LOC100192603 – Peroxidase, Zea mays

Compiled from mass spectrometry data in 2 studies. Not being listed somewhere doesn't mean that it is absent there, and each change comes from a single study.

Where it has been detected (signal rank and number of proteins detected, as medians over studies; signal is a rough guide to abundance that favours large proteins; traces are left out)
leaf | no. 940 of 1600 (2 studies, 890 to 980)

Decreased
PEG osmotic stress vs control in tolerant line [leaves of popcorn maize seedlings of the osmotic-tolerant inbred line 1824-2]: quantified only in Tolerant control (n=3)
PEG osmotic stress vs control in sensitive line [leaves of popcorn maize seedlings of the osmotic-sensitive inbred line 1877-3]: 9.5x (n=3)